== Saccharomyces cerevisiae TRS120 – Trafficking protein particle complex II-specific subunit 120 [Q04183] ==

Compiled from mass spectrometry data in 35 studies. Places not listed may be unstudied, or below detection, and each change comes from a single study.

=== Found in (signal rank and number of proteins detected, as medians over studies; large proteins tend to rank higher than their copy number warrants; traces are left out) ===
- cultured cells  no. 2000 of 3800 (29 studies, middle half 1800 to 2400)

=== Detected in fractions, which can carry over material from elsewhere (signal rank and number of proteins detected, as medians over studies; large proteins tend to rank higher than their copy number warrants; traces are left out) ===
- cultured cells, 24,000 g pellet  no. 1000 of 3400 (1 study)
- cultured cells, crude membranes  no. 1000 of 3500 (1 study)
- cultured cells, chromatin  no. 1200 of 4000 (1 study)

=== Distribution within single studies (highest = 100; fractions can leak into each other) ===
- fractions of cultured cells: carbonate-washed membranes 100, crude membranes 81, ER membranes, Rtn1 immunoisolation 57, whole 40
- fractions of cultured cells: 24,000 g pellet 100, 12,000 g pellet 73, 78,000 g pellet 71, 6,000 g pellet 39, down to cytosol 4

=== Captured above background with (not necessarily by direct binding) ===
- GFP-trap pull-downs from Saccharomyces cerevisiae W303 cells | Mcm4-GFP pull-down vs untagged control, both untreated | 12-fold (n=4)
- anti-GFP pull-downs from phosphate-starved Saccharomyces cerevisiae cells | GFP-Atg11 pull-down vs GFP alone | quantified only in Atg11 with Pho81 (n=4)

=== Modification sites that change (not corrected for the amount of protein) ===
- S239 phosphorylation (Q04183): Saccharomyces cerevisiae wild-type cells grown in synthetic dextrose complete medium | nitrogen starvation vs exponential growth, wild type | 1.5-fold lower (n=6)
- S261 phosphorylation (Q04183): Saccharomyces cerevisiae wild-type cells grown in synthetic dextrose complete medium | nitrogen starvation vs exponential growth, wild type | 2.7-fold higher (n=6)
- S353 phosphorylation (Q04183): Saccharomyces cerevisiae wild-type cells grown in synthetic dextrose complete medium | nitrogen starvation vs exponential growth, wild type | 3.3-fold higher (n=6)
- S354 phosphorylation (Q04183): Saccharomyces cerevisiae cells grown in synthetic dextrose complete medium | rapamycin for 1 h vs untreated, in npr1 deletion cells | 1.7-fold higher (n=3)
- S358 phosphorylation (Q04183): Saccharomyces cerevisiae cells grown in synthetic dextrose complete medium | rim15 deletion vs wild type, both treated with rapamycin for 1 h | 2.3-fold higher (n=3)
- S358 phosphorylation (Q04183): Saccharomyces cerevisiae wild-type cells grown in synthetic dextrose complete medium | nitrogen starvation vs exponential growth, wild type | 1.6-fold lower (n=6)
- S362 phosphorylation (Q04183): Saccharomyces cerevisiae cells grown in SD medium | heat shock vs exponential growth, both untreated | 3.4-fold lower (n=3)
- S362 phosphorylation (Q04183): Saccharomyces cerevisiae wild-type cells grown in synthetic dextrose complete medium | nitrogen starvation vs exponential growth, wild type | 5.8-fold higher (n=6)
- S364 phosphorylation (Q04183): Saccharomyces cerevisiae wild-type cells grown in synthetic dextrose complete medium | nitrogen starvation vs exponential growth, wild type | 4.3-fold higher (n=6)
- S379 phosphorylation (Q04183): Saccharomyces cerevisiae BY4741 cells | starvation vs exponential growth | 2.5-fold higher (n=2)
- S387 phosphorylation (Q04183): Saccharomyces cerevisiae BY4741 cells | starvation vs exponential growth | 7.2-fold lower (n=2)
- S709 phosphorylation (Q04183): Saccharomyces cerevisiae wild-type cells grown in synthetic dextrose complete medium | nitrogen starvation vs exponential growth, wild type | 4.2-fold lower (n=6)
- T371 phosphorylation (Q04183): Saccharomyces cerevisiae cells grown in synthetic dextrose complete medium | rapamycin for 1 h vs untreated, in npr1 deletion cells | 1.8-fold lower (n=3)